## rlmL (Ribosomal RNA large subunit methyltransferase K/L), Escherichia coli

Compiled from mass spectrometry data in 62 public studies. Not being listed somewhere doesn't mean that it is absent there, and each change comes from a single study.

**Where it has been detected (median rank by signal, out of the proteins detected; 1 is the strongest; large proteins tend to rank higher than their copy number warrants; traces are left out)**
- cultured cells (Escherichia coli with Escherichia virus T7) [rank 290 of 2700 (1 study)]
- cultured cells [rank 710 of 1900 (52 studies, middle half 530 to 890)]
- cultured cells (Escherichia coli with Piromyces finnis) [rank 720 of 1600 (1 study)]
- biofilm [rank 830 of 2100 (2 studies, 800 to 860)]
- adhered cells [rank 650 of 1000 (1 study)]
- cultured cells (Escherichia coli with Escherichia phage hildybeyeler) [rank 1100 of 2400 (1 study)]

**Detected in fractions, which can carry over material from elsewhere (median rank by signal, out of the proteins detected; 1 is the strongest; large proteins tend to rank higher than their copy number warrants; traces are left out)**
- cultured cells, OOPS interphase [rank 95 of 1100 (1 study)]
- cultured cells, membrane vesicles, gradient fraction 2 [rank 97 of 760 (1 study)]
- cultured cells, membrane vesicles, gradient fraction 10 [rank 240 of 1100 (1 study)]
- cultured cells, insoluble fraction [rank 280 of 1100 (1 study)]
- culture medium (Escherichia phage lambda with Escherichia coli) [rank 340 of 1500 (1 study)]
- cultured cells, membrane vesicles, gradient fraction 11 [rank 380 of 1900 (1 study)]
- cultured cells, membrane vesicles [rank 360 of 1500 (1 study)]
- cultured cells, membrane vesicles, gradient fraction 3 [rank 420 of 1600 (1 study)]
- cultured cells, membrane vesicles, gradient fraction 8 [rank 510 of 2000 (1 study)]
- cultured cells, membranes [rank 590 of 2000 (1 study)]

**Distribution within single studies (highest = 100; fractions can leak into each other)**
- fractions of cultured cells: membrane vesicles, gradient fraction 2 100, membrane vesicles, gradient fraction 10 43, membrane vesicles, gradient fraction 11 42, membrane vesicles, gradient fraction 3 40, down to membrane vesicles, gradient fraction 5 22

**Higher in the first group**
- 90 min outgrowth vs stationary phase (0 min) — Escherichia coli K-12 cells growing in LB — 6.3x (n=2)
- 5x rnpA49 amplification vs rnpA49 parent, both at 40 C — Escherichia coli K-12 MG1655 cultures — 1.3x (n=2)
- evolved K4Me1 vs K4e parental strain — engineered formatotrophic Escherichia coli K4 strains — 2x (n=3)
- glucose plus casamino acids vs glucose only, strain LY177 — Escherichia coli cells grown in M9 minimal medium — 2.3x (n=3)
- EPEC-1 infection (2 h) vs uninfected — human SNU-C5 colorectal cancer cells — 23x (n=2)
- EPEC-2 infection (2 h) vs uninfected — human SNU-C5 colorectal cancer cells — 19x (n=2)
- EPEC-1 TirAA infection (2 h) vs uninfected — human SNU-C5 colorectal cancer cells — 28x (n=2)

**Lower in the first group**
- exponential phase vs lag phase — Escherichia coli K-12 DH5α cells grown in M9LB medium — 1.4x (n=3)
- RNase digestion vs no RNase — OOPS interphase (protein-RNA adducts) from UV-cross-linked Escherichia coli cells — 2.4x (n=4)
- evolved K4Me1 vs K4e parental strain, during mevalonate production — engineered formatotrophic Escherichia coli K4 strains carrying the mevalonate pathway plasmid — 3.1x (n=4)
- strain LY177 vs strain BW25113, both in glucose — Escherichia coli cells grown in M9 minimal medium — 2.2x (n=3)

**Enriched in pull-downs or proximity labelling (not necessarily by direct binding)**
- RpoC-3xFLAG pull-down vs no-FLAG control pull-down — anti-FLAG pull-downs from formaldehyde-crosslinked Escherichia coli MG1655 cultures — 7x (n=3)
- Resc4 pull-down vs column without bait — soluble lysate of Escherichia coli on Ni-NTA columns — quantified only in Resc4 bait (n=2)